**PC 60:6**

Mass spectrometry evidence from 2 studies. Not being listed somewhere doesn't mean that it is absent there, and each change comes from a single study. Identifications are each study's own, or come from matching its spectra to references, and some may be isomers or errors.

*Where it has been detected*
• medulla (Mus musculus)  2 studies
• pons (Mus musculus)  2 studies
• thalamus (Mus musculus)  2 studies
• cerebral cortex (Mus musculus)  1 study
• cerebellum (Mus musculus)  1 study
• hippocampus (Mus musculus)  1 study
• hypothalamus (Mus musculus)  1 study
• midbrain (Mus musculus)  1 study
• olfactory bulb (Mus musculus)  1 study
• basal ganglia (Mus musculus)  1 study

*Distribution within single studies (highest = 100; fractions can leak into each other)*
• Mus musculus: medulla 100, pons 93, thalamus 87, midbrain 69, down to olfactory bulb 31